PEP7 (Elicitor peptide 7) in Arabidopsis thaliana

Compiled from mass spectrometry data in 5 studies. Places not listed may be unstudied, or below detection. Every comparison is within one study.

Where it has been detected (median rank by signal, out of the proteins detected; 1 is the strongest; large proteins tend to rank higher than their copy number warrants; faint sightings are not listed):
root [no. 1600 of 6100 (4 studies, 730 to 4500)]

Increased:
Arabidopsis thaliana Col-0 plants | nitrogen starvation vs control with nitrogen | 3.1-fold (n=4)
Arabidopsis thaliana plants | nitrogen starvation vs control with nitrogen, in atg5 knockout | 3.4-fold (n=4)
Arabidopsis thaliana plants | nitrogen starvation vs control with nitrogen, in atg7 knockout | 2.6-fold (n=4)
Arabidopsis thaliana plants | nitrogen starvation vs control with nitrogen, in atg8 nine-gene mutant | 2.1-fold (n=4)

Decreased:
Arabidopsis thaliana plants | carbon starvation vs control with carbon, in atg8 nine-gene mutant | 2.2-fold (n=4)